## Compounds identified in human jejunal lumen fluid sampled over an 8-hour period

Fluid was drawn from the lumen of the jejunum, the middle part of the small intestine, of a human volunteer about every 30 minutes for 8 hours while food intake and acetaminophen doses were recorded. Acetaminophen is commonly used as a marker of gastric emptying. The clarified supernatant was extracted and analysed by liquid chromatography–tandem mass spectrometry on both hydrophilic-interaction and reversed-phase columns, and compounds were named by matching fragment spectra to libraries.

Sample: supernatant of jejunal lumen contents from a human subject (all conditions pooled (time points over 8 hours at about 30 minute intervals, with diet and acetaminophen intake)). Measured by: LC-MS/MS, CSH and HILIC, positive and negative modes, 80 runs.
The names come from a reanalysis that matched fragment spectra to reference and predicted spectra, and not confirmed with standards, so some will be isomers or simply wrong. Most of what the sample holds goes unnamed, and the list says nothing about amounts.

Compound	Runs seen in
Met-Val	8/80
Allantoin	7/80
N-Coumaroyltyrosine	6/80
N1-Acetylspermidine	6/80
3,4-Dicaffeoylquinic acid	4/80
Tyrosyl-proline	4/80

The dipeptides Met-Val and tyrosyl-proline fit the breakdown of dietary protein in the small intestine. 3,4-Dicaffeoylquinic acid and N-coumaroyltyrosine are plant phenolics, most likely from food or drink such as coffee or cocoa, so their presence depends on what was eaten. All samples come from a single person, so the list partly reflects that person's diet during collection and cannot be generalised to others.